Title: Metabolites identified in human stool from an Alzheimer's disease research center cohort

Stool samples from participants of an Alzheimer's disease research center were analysed by untargeted liquid chromatography–tandem mass spectrometry. Compounds were named by matching fragment spectra to reference libraries, so the list covers only molecules with library matches. Stool metabolites come from the diet, the host's own secretions such as bile, gut bacteria, and any medicines a person takes.

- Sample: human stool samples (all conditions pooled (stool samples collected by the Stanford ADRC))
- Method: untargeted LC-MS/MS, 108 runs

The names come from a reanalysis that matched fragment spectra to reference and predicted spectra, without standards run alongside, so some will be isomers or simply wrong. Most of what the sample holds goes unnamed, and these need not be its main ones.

- Pantothenic acid — found in 98 of 108 runs
- Tyrosyl-proline — found in 76 of 108 runs
- Tetrahydroharman-3-carboxylic acid — found in 74 of 108 runs
- Valylproline — found in 56 of 108 runs
- Piperine — found in 53 of 108 runs
- Glycyl-phenylalanine — found in 45 of 108 runs
- 12-Ketolithocholic acid — found in 44 of 108 runs
- Tyrosine — found in 40 of 108 runs
- Methionine — found in 38 of 108 runs
- N1-Acetylspermidine — found in 33 of 108 runs
- Glutamic acid — found in 31 of 108 runs
- Trihydroxycholestanoic acid — found in 29 of 108 runs
- Cholic acid — found in 27 of 108 runs
- Citrulline — found in 27 of 108 runs
- N,N'-Diacetylcadaverine — found in 16 of 108 runs
- Thr-Phe — found in 16 of 108 runs
- Demethoxycurcumin — found in 13 of 108 runs
- Phenylalanylvaline — found in 11 of 108 runs
- Urocanic acid — found in 11 of 108 runs
- Val-Tyr — found in 11 of 108 runs
- Asp-Phe — found in 10 of 108 runs
- Donepezil — found in 10 of 108 runs
- Arginine — found in 9 of 108 runs
- Omeprazole sulfide 5-carboxylic acid — found in 9 of 108 runs
- Phenylacetylglutamine — found in 9 of 108 runs
- Losartan carboxylic acid — found in 8 of 108 runs
- Loliolide — found in 7 of 108 runs
- Methyldopa — found in 6 of 108 runs
- Zeatin — found in 6 of 108 runs

Pantothenic acid (vitamin B5) was matched in nearly every run, and many of the other hits are short dipeptides such as tyrosyl-proline and valylproline, along with primary and bacterially modified bile acids including cholic and 12-ketolithocholic acid. Dietary plant compounds appear too, such as piperine from black pepper and demethoxycurcumin from turmeric. Medication-derived molecules, among them the Alzheimer's drug donepezil and metabolites of losartan and omeprazole, fit an older cohort in clinical care.